Mesocricetus auratus Ube2z – Ubiquitin-conjugating enzyme E2 Z

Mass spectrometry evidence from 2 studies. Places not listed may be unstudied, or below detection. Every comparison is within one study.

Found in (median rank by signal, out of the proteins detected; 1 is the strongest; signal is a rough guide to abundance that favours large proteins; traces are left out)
- BHK-21 cells: no. 2300 of 7000 (1 study)
- inferior colliculus: no. 2800 of 5000 (1 study)

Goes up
- 4 °C cold exposure vs 37 °C, in hamster BHK-21 fibroblast cells: 1.3x (n=4)